## PNLIPRP1 Inactive pancreatic lipase-related protein 1, Homo sapiens

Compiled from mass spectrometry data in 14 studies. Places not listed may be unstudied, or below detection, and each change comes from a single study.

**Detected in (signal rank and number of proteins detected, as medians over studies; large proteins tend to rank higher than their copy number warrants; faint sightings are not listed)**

- pancreas — #330 of 3600 (6 studies, 310 to 2700)
- exocrine pancreas — #420 of 5800 (2 studies, 420 to 430)
- exocrine pancreas parenchyma — #520 of 2500 (1 study)
- feces — #340 of 610 (1 study)
- pancreatic tumor — #1600 of 8200 (2 studies, 1300 to 1900)
- pancreatic islets — #1400 of 4700 (3 studies, 680 to 2400)
- pancreatic stroma — #2200 of 5300 (1 study)

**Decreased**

- microdissected parenchymal regions of pancreas from pancreatic ductal adenocarcinoma patients; neoplastic parenchyma vs histologically healthy acinar parenchyma: 19x (n=9)
- formalin-fixed paraffin-embedded pancreas tissue from people; acinar cell carcinoma vs normal: 8.1x (n=9)
- formalin-fixed paraffin-embedded pancreas tissue from people; pancreatoblastoma vs normal: quantified only in normal (n=9)

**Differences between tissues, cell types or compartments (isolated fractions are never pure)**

- Homo sapiens; ductal organoids vs exocrine tissue: quantified only in Exocrine tissue (n=2)
- Homo sapiens; islets vs exocrine tissue, non-pregnant: 9.7x lower (n=6)